Mus musculus Pdgfb (Platelet-derived growth factor subunit B)

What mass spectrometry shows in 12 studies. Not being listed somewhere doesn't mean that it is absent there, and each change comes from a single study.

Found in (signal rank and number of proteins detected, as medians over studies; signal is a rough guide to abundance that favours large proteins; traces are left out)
• cerebrospinal fluid  rank 350 of 2100 (2 studies, 230 to 470)
• amniotic fluid  rank 350 of 530 (1 study)
• blood plasma  rank 920 of 2400 (1 study)
• primary neurons  rank 2500 of 9200 (1 study)
• glomerulus  rank 3300 of 6300 (1 study)
• kidney glomerulus  rank 6000 of 8800 (1 study)

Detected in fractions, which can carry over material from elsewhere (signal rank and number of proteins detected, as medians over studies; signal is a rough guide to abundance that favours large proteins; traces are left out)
• blood serum, depleted of abundant proteins  rank 170 of 1700 (2 studies, 140 to 200)
• blood serum, VLDL  rank 150 of 960 (1 study)
• 8661 pancreatic cancer cells, culture medium  rank 700 of 2600 (1 study)

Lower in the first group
• bone marrow-derived macrophages differentiated in vitro with M-CSF from C57BL/6J mice | LPS (10 ng/ml, 24 h) vs untreated | 3.3× (n=4)

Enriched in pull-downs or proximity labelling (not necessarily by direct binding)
• anti-HA pull-downs from immortalized mouse embryonic fibroblasts | LysoTag lysosome IP vs mock IP, wild-type VPS35 | quantified only in WT lysosome IP (n=6)